NAD and NADP pools in wild-type Staphylococcus aureus cells grown without glucose

Wild-type Staphylococcus aureus was grown for 4 hours in tryptic soy broth lacking dextrose, washed and extracted. NAD+, NADH, NADP+, NADPH and the precursor nicotinamide mononucleotide (NMN) were quantified by targeted LC-MS/MS relative to cell protein.

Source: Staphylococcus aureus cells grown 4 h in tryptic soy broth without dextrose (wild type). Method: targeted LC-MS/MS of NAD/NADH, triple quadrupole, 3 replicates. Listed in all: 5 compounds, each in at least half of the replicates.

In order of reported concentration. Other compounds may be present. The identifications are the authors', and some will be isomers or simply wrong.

name,found in
NAD+,3/3
NADP+,3/3
NADH,3/3
NMN,3/3
NADPH,2/3

The oxidized forms dominate, with NAD+ well above NADH and NADP+ well above NADPH. Reduced pyridine nucleotides are labile during extraction, so the reduced-to-oxidized ratios may be underestimated.